## a2, Plasma membrane ATPase in Oryza sativa

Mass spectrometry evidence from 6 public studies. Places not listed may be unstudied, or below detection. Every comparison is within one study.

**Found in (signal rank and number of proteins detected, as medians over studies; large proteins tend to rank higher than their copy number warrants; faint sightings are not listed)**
shoot [#810 of 4300 (1 study)]
shoot (Oryza sativa with Rhizoctonia solani) [#810 of 4300 (1 study)]
cultured cells [#710 of 1900 (1 study)]
seedling [#1500 of 4200 (1 study)]
leaf [#2300 of 8200 (2 studies, 270 to 4300)]

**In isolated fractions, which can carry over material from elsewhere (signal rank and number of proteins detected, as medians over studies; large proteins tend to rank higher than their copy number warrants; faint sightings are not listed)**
leaf, plasma membrane [#42 of 2000 (1 study)]
leaf sheath, plasma membrane [#60 of 1900 (1 study)]
etiolated seedling, plasma membrane [#68 of 1500 (1 study)]
shoot, extracellular vesicles [#120 of 3900 (1 study)]
shoot, extracellular vesicles (Oryza sativa with Rhizoctonia solani) [#140 of 3300 (1 study)]